Condensin complex subunit capg-1 (capg-1) in Caenorhabditis elegans

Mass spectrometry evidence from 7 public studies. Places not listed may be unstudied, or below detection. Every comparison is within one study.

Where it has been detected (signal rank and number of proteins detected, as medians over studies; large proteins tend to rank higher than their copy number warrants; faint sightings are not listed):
- whole animal [#3400 of 6000 (1 study)]
- whole body [#3500 of 5300 (1 study)]
- young adult [#3600 of 5400 (1 study)]
- whole organism [#3600 of 5300 (1 study)]

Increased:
- day 6 vs day 0, wild type — insoluble protein aggregates from Caenorhabditis elegans — 4.6× (n=3)
- ufd-3 mutant vs wild type — whole Caenorhabditis elegans worms — 2× (n=3)
- adult day 12 vs adult day 2, both control RNAi — whole adult Caenorhabditis elegans worms fed E. coli HT115 — 2× (n=5)

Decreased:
- tif-1A RNAi vs control RNAi at adult day 12 — whole adult Caenorhabditis elegans worms fed E. coli HT115 — 1.7× (n=5)

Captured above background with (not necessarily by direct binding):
- UFD-3 TurboID pull-down vs no TurboID control — streptavidin pull-downs from Caenorhabditis elegans worms — 7.8× (n=3)
- Hsp16.2 pull-down vs pre-immune serum control, at 20 °C — antiserum co-immunoprecipitations from lysate of mixed-stage Caenorhabditis elegans worms — 2.7× (n=3)